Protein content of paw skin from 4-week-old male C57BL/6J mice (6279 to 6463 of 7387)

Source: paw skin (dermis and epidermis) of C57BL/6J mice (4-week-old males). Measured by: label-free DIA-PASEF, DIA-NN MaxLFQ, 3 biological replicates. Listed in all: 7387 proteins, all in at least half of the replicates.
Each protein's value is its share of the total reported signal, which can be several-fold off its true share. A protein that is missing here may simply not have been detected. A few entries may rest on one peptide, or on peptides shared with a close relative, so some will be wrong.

rank,gene,accession,name,abundance (ppm),seen in
6279,Ubqln2,Q9QZM0,Ubiquilin-2,4.4,3/3
6280,Fbp2,P70695,"Fructose-1,6-bisphosphatase isozyme 2",4.4,3/3
6281,Ogfod1,Q3U0K8,Prolyl 3-hydroxylase OGFOD1,4.4,3/3
6282,Znf800,Q0VEE6,Zinc finger protein 800,4.4,3/3
6283,Tango2,P54797,Transport and Golgi organization 2 homolog,4.4,2/3
6284,Tbc1d20,Q9D9I4,TBC1 domain family member 20,4.4,3/3
6285,Srxn1,Q9D975,Sulfiredoxin-1,4.4,3/3
6286,Krtap7-1,Q9D3I6,Keratin-associated protein 7-1,4.3,3/3
6287,Elovl6,Q920L5,Very long chain fatty acid elongase 6,4.3,3/3
6288,Mme,Q61391,Neprilysin,4.3,3/3
6289,Mast3,Q3U214,Microtubule-associated serine/threonine-protein kinase 3,4.3,2/3
6290,Nf2,P46662,Merlin,4.3,3/3
6291,Sipa1l1,Q8C0T5,Signal-induced proliferation-associated 1-like protein 1,4.3,3/3
6292,Smyd3,Q9CWR2,Histone-lysine N-methyltransferase SMYD3,4.3,3/3
6293,Ripor3,A1L3T7,RIPOR family member 3,4.3,3/3
6294,Rex1bd,Q9CYZ6,Required for excision 1-B domain-containing protein,4.3,3/3
6295,Mtnd2,Mtnd2,,4.3,3/3
6296,Stk17b,Q8BG48,Serine/threonine-protein kinase 17B,4.3,3/3
6297,Fkbpl,O35450,FK506-binding protein-like,4.3,3/3
6298,Apoa2,P09813,Apolipoprotein A-II,4.3,3/3
6299,Nom1,Q3UFM5,Nucleolar MIF4G domain-containing protein 1,4.3,3/3
6300,Fabp7,P51880,"Fatty acid-binding protein, brain",4.3,3/3
6301,Prdm1,Q60636,PR domain zinc finger protein 1,4.3,3/3
6302,Ptpn14,Q62130,Tyrosine-protein phosphatase non-receptor type 14,4.3,3/3
6303,Ubash3b,Q8BGG7,Ubiquitin-associated and SH3 domain-containing protein B,4.3,3/3
6304,Ifih1,Q8R5F7,Interferon-induced helicase C domain-containing protein 1,4.3,3/3
6305,Senp7,Q8BUH8,Sentrin-specific protease 7,4.3,3/3
6306,Ap5z1,Q3U829,AP-5 complex subunit zeta-1,4.3,3/3
6307,Zhx3,Q8C0Q2,Zinc fingers and homeoboxes protein 3,4.3,3/3
6308,Kbtbd11,Q8BNW9,Kelch repeat and BTB domain-containing protein 11,4.3,3/3
6309,Cpxm2,Q9D2L5,Inactive carboxypeptidase-like protein X2,4.3,3/3
6310,Nab2,Q61127,NGFI-A-binding protein 2,4.3,3/3
6311,Igsf10,Q3V1M1,Immunoglobulin superfamily member 10,4.3,3/3
6312,Agmo,Q8BS35,Alkylglycerol monooxygenase,4.3,3/3
6313,Fam234b,Q8BYI8,Protein FAM234B,4.3,3/3
6314,Cdkn1b,P46414,Cyclin-dependent kinase inhibitor 1B,4.3,3/3
6315,Flrt3,Q8BGT1,Leucine-rich repeat transmembrane protein FLRT3,4.2,3/3
6316,Rbfox2,Q8BP71,RNA binding protein fox-1 homolog 2,4.2,3/3
6317,Bcl2l2,P70345,Bcl-2-like protein 2,4.2,3/3
6318,Trpv2,Q9WTR1,Transient receptor potential cation channel subfamily V member 2,4.2,3/3
6319,Smg9,Q9DB90,Nonsense-mediated mRNA decay factor SMG9,4.2,3/3
6320,Agfg2,Q80WC7,Arf-GAP domain and FG repeat-containing protein 2,4.2,3/3
6321,Lrch4,Q921G6,Leucine-rich repeat and calponin homology domain-containing protein 4,4.2,3/3
6322,Timmdc1,Q8BUY5,"Complex I assembly factor TIMMDC1, mitochondrial",4.2,3/3
6323,Haus7,Q8BKT8,HAUS augmin-like complex subunit 7,4.2,3/3
6324,Gskip,Q8BGR8,GSK3B-interacting protein,4.2,3/3
6325,Gcfc2,Q8BKT3,Intron Large complex component GCFC2,4.2,3/3
6326,Ncaph2,Q8BSP2,Condensin-2 complex subunit H2,4.2,3/3
6327,Pik3r2,O08908,Phosphatidylinositol 3-kinase regulatory subunit beta,4.2,3/3
6328,Sms,P97355,Spermine synthase,4.2,3/3
6329,Telo2,Q9DC40,Telomere length regulation protein TEL2 homolog,4.2,3/3
6330,Orc3,Q9JK30,Origin recognition complex subunit 3,4.2,3/3
6331,Stx11,Q9D3G5,Syntaxin-11,4.2,3/3
6332,Elac1,Q8VEB6,Zinc phosphodiesterase ELAC protein 1,4.2,3/3
6333,Gbp4,A4UUI3,Guanylate-binding protein 4,4.2,3/3
6334,Glb1l,Q8VC60,Beta-galactosidase-1-like protein,4.2,3/3
6335,Setd2,E9Q5F9,Histone-lysine N-methyltransferase SETD2,4.2,3/3
6336,Ttc5,Q99LG4,Tetratricopeptide repeat protein 5,4.2,3/3
6337,Ap4b1,Q9WV76,AP-4 complex subunit beta-1,4.2,3/3
6338,Nde1/Ndel1,Q9CZA6,Nuclear distribution protein nudE homolog 1,4.2,3/3
6339,Hdac7,Q8C2B3,Histone deacetylase 7,4.2,3/3
6340,Pgpep1,Q9ESW8,Pyroglutamyl-peptidase 1,4.2,3/3
6341,Orc2,Q60862,Origin recognition complex subunit 2,4.2,3/3
6342,Cant1,Q8VCF1,Soluble calcium-activated nucleotidase 1,4.2,3/3
6343,Ear1/Ear2,P97426,Eosinophil cationic protein 1,4.2,3/3
6344,Fbxo9,Q8BK06,F-box only protein 9,4.2,3/3
6345,Prex1,Q69ZK0,"Phosphatidylinositol 3,4,5-trisphosphate-dependent Rac exchanger 1 protein",4.2,3/3
6346,Mrtfa,Q8K4J6,Myocardin-related transcription factor A,4.2,3/3
6347,Cyp2w1,E9Q816,Cytochrome P450 2W1,4.2,3/3
6348,Tmprss13,Q5U405,Transmembrane protease serine 13,4.2,3/3
6349,Ighmbp2,P40694,DNA-binding protein SMUBP-2,4.2,3/3
6350,Ldb1,P70662,LIM domain-binding protein 1,4.2,3/3
6351,Mocs2,Mocs2,,4.2,3/3
6352,Klc4,Q9DBS5,Kinesin light chain 4,4.2,3/3
6353,Mlf1,Q9QWV4,Myeloid leukemia factor 1,4.2,2/3
6354,Atm,Q62388,Serine-protein kinase ATM,4.2,3/3
6355,Yeats4,Q9CR11,YEATS domain-containing protein 4,4.2,3/3
6356,Ahdc1,Q6PAL7,Transcription factor Gibbin,4.2,3/3
6357,Znf830,Q8R1N0,Zinc finger protein 830,4.1,3/3
6358,Znf22,Q9ERU3,Zinc finger protein 22,4.1,3/3
6359,Cd180,Q62192,CD180 antigen,4.1,3/3
6360,Slc7a6os,Q7TPE5,Probable RNA polymerase II nuclear localization protein SLC7A6OS,4.1,3/3
6361,Slc30a5,Q8R4H9,Proton-coupled zinc antiporter SLC30A5,4.1,3/3
6362,Ptdss2,Q9Z1X2,Phosphatidylserine synthase 2,4.1,3/3
6363,Tsen15,Q8R3W5,tRNA-splicing endonuclease subunit Sen15,4.1,3/3
6364,Paxx,Q8K0Y7,Protein PAXX,4.1,3/3
6365,Rhbdd1,Q8BHC7,Rhomboid-related protein 4,4.1,3/3
6366,Rftn2,Q8CHX7,Raftlin-2,4.1,3/3
6367,Sirt5,Q8K2C6,"NAD-dependent protein deacylase sirtuin-5, mitochondrial",4.1,3/3
6368,Odf2,A3KGV1,Outer dense fiber protein 2,4.1,3/3
6369,Nrde2,Q80XC6,Nuclear exosome regulator NRDE2,4.1,3/3
6370,Wdr41,Q3UDP0,WD repeat-containing protein 41,4.1,3/3
6371,Dtx3l,Q3UIR3,E3 ubiquitin-protein ligase DTX3L,4.1,3/3
6372,Spg11,Q3UHA3,Spatacsin,4.1,3/3
6373,Ehmt1,Q5DW34,Histone-lysine N-methyltransferase EHMT1,4.1,3/3
6374,Med4,Q9CQA5,Mediator of RNA polymerase II transcription subunit 4,4.1,3/3
6375,Arhgef17,Q80U35,Rho guanine nucleotide exchange factor 17,4.1,3/3
6376,Wdhd1,P59328,WD repeat and HMG-box DNA-binding protein 1,4.1,3/3
6377,Mcrip1,Q3UGS4,Mapk-regulated corepressor-interacting protein 1,4.1,3/3
6378,Gnptg,Q6S5C2,N-acetylglucosamine-1-phosphotransferase subunit gamma,4.1,3/3
6379,Serpini1,O35684,Neuroserpin,4.1,3/3
6380,Snx16,Q8C080,Sorting nexin-16,4.1,3/3
6381,Znf592,Q8BHZ4,Zinc finger protein 592,4.1,3/3
6382,Oas1c,Q924S2,Inactive 2'-5' oligoadenylate synthetase 1C,4.1,3/3
6383,Meis1,Q60954,Homeobox protein Meis1,4.1,3/3
6384,Mst1r,Q62190,Macrophage-stimulating protein receptor,4.1,3/3
6385,Myo19,Q5SV80,Unconventional myosin-XIX,4.1,3/3
6386,Dtd2,Q8BHA3,D-aminoacyl-tRNA deacylase 2,4.1,3/3
6387,Celsr1/Celsr2,O35161,Cadherin EGF LAG seven-pass G-type receptor 1,4.1,3/3
6388,Mblac2,Q8BL86,Acyl-coenzyme A thioesterase MBLAC2,4.1,3/3
6389,Slfn9,B1ARD6,Schlafen family member 9,4.1,3/3
6390,Aebp2,Q9Z248,Zinc finger protein AEBP2,4.1,3/3
6391,Pard3b,Q9CSB4,Partitioning defective 3 homolog B,4.1,3/3
6392,Atg13,Q91YI1,Autophagy-related protein 13,4.1,3/3
6393,Sec61a2,Q9JLR1,Protein transport protein Sec61 subunit alpha isoform 2,4.1,3/3
6394,Gpsm2,Q8VDU0,G-protein-signaling modulator 2,4.1,3/3
6395,Mmp3,P28862,Stromelysin-1,4.1,3/3
6396,Slc9a9,Q8BZ00,Sodium/hydrogen exchanger 9,4.1,3/3
6397,Nsmce1,Q9D720,Non-structural maintenance of chromosomes element 1 homolog,4.1,2/3
6398,Osbp2,Q5QNQ6,Oxysterol-binding protein 2,4.1,2/3
6399,Slc30a9,Q5IRJ6,"Proton-coupled zinc antiporter SLC30A9, mitochondrial",4.1,3/3
6400,Xiap,Q60989,E3 ubiquitin-protein ligase XIAP,4.1,3/3
6401,Neu1,O35657,Sialidase-1,4.1,3/3
6402,Ldb3,Q9JKS4,LIM domain-binding protein 3,4.1,3/3
6403,Oard1,Q8R5F3,ADP-ribose glycohydrolase OARD1,4,3/3
6404,Dis3l,Q8C0S1,DIS3-like exonuclease 1,4,3/3
6405,Saraf,Q8R3Q0,Store-operated calcium entry-associated regulatory factor,4,2/3
6406,Cystm1,Q8K353,Cysteine-rich and transmembrane domain-containing protein 1,4,3/3
6407,Furin,P23188,Furin,4,3/3
6408,Guf1,Q8C3X4,"Translation factor Guf1, mitochondrial",4,3/3
6409,Dop1a,Q8BL99,Protein DOP1A,4,3/3
6410,Cox15,Q8BJ03,Heme A synthase COX15,4,3/3
6411,Atp2c2,A7L9Z8,Calcium-transporting ATPase type 2C member 2,4,3/3
6412,Kctd4,Q9D7X1,BTB/POZ domain-containing protein KCTD4,4,3/3
6413,Cbx4,O55187,E3 SUMO-protein ligase CBX4,4,3/3
6414,Tor2a,Tor2a,,4,3/3
6415,Zfand1,Q8BFR6,AN1-type zinc finger protein 1,4,3/3
6416,Lrsam1,Q80ZI6,E3 ubiquitin-protein ligase LRSAM1,4,3/3
6417,Mrfap1,Q9CQL7,MORF4 family-associated protein 1,4,3/3
6418,Kif2c,Q922S8,Kinesin-like protein KIF2C,4,3/3
6419,Foxo3,Q9WVH4,Forkhead box protein O3,4,3/3
6420,Katnb1,Q8BG40,Katanin p80 WD40 repeat-containing subunit B1,4,3/3
6421,Taf1,Q80UV9,Transcription initiation factor TFIID subunit 1,4,3/3
6422,Dyrk1a,Q61214,Dual specificity tyrosine-phosphorylation-regulated kinase 1A,4,3/3
6423,Mov10,P23249,Putative helicase MOV-10,4,3/3
6424,Fmnl3,Q6ZPF4,Formin-like protein 3,3.9,3/3
6425,Tdp2,Q9JJX7,Tyrosyl-DNA phosphodiesterase 2,3.9,3/3
6426,Dennd2d,Q91VV4,DENN domain-containing protein 2D,3.9,3/3
6427,Arhgap24,Q8C4V1,Rho GTPase-activating protein 24,3.9,3/3
6428,Birc2,Q62210,Baculoviral IAP repeat-containing protein 2,3.9,3/3
6429,Mon1a,Q6PDG8,Vacuolar fusion protein MON1 homolog A,3.9,3/3
6430,Tmem161a,Q8VCA6,Transmembrane protein 161A,3.9,3/3
6431,Hltf,Q6PCN7,Helicase-like transcription factor,3.9,3/3
6432,Hsbp1,Q9CQZ1,Heat shock factor-binding protein 1,3.9,2/3
6433,Lin9,Q8C735,Protein lin-9 homolog,3.9,3/3
6434,Pgap2,Q3TQR0,Acyltransferase PGAP2,3.9,3/3
6435,Appbp2,Q9DAX9,Amyloid protein-binding protein 2,3.9,3/3
6436,Terf2ip,Q91VL8,Telomeric repeat-binding factor 2-interacting protein 1,3.9,3/3
6437,Ercc6l,Q8BHK9,DNA excision repair protein ERCC-6-like,3.9,3/3
6438,Bcas1,Q80YN3,Breast carcinoma-amplified sequence 1 homolog,3.9,3/3
6439,Cul7,Q8VE73,Cullin-7,3.9,3/3
6440,As3mt,Q91WU5,Arsenite methyltransferase,3.9,3/3
6441,Ston2,Q8BZ60,Stonin-2,3.9,3/3
6442,Ddrgk1,Q80WW9,DDRGK domain-containing protein 1,3.9,3/3
6443,Trim21,Q62191,E3 ubiquitin-protein ligase TRIM21,3.9,3/3
6444,Mtr,A6H5Y3,Methionine synthase,3.9,3/3
6445,Prkrip1,Q9CWV6,PRKR-interacting protein 1,3.9,3/3
6446,Nr1d1,Q3UV55,Nuclear receptor subfamily 1 group D member 1,3.9,2/3
6447,Hmcn1,D3YXG0,Hemicentin-1,3.9,3/3
6448,Ambra1,A2AH22,Activating molecule in BECN1-regulated autophagy protein 1,3.9,3/3
6449,Ereg,Q61521,Proepiregulin,3.9,2/3
6450,Bach1,P97302,Transcription regulator protein BACH1,3.9,3/3
6451,Rb1,P13405,Retinoblastoma-associated protein,3.9,3/3
6452,Ptprs,B0V2N1,Receptor-type tyrosine-protein phosphatase S,3.9,3/3
6453,Cntn1,P12960,Contactin-1,3.9,3/3
6454,Hr,Q61645,Lysine-specific demethylase hairless,3.8,3/3
6455,Tcp11l2,Q8K1H7,T-complex protein 11-like protein 2,3.8,3/3
6456,Ndufa3,Q9CQ91,NADH dehydrogenase [ubiquinone] 1 alpha subcomplex subunit 3,3.8,3/3
6457,Tab2,Q99K90,TGF-beta-activated kinase 1 and MAP3K7-binding protein 2,3.8,3/3
6458,Cdca8,Q8BHX3,Borealin,3.8,3/3
6459,Nudt10/Nudt11,P0C027,Diphosphoinositol polyphosphate phosphohydrolase 3-alpha,3.8,3/3
6460,Zfp36l1/Zfp36l2,P23950,mRNA decay activator protein ZFP36L1,3.8,2/3
6461,Arhgap30,Q640N3,Rho GTPase-activating protein 30,3.8,3/3
6462,Alg13,Q9D8C3,UDP-N-acetylglucosamine transferase subunit ALG13,3.8,3/3
6463,Shprh,Q7TPQ3,E3 ubiquitin-protein ligase SHPRH,3.8,3/3